**Caenorhabditis elegans pnp-1 Purine nucleoside phosphorylase**

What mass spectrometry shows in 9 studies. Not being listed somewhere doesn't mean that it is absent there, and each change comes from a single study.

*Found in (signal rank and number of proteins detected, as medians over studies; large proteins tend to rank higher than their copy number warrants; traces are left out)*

- whole animal: rank 920 of 5000 (3 studies, 760 to 980)
- young adult: rank 960 of 4900 (1 study)
- whole organism: rank 1600 of 4200 (2 studies, 900 to 2400)
- adult worm: rank 1200 of 2100 (1 study)
- gonad: rank 1400 of 2500 (1 study)

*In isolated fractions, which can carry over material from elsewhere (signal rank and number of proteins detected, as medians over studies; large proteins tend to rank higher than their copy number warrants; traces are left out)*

- whole-animal lysate, insoluble fraction: rank 390 of 2700 (1 study)
- whole-animal lysate, soluble fraction: rank 710 of 4000 (1 study)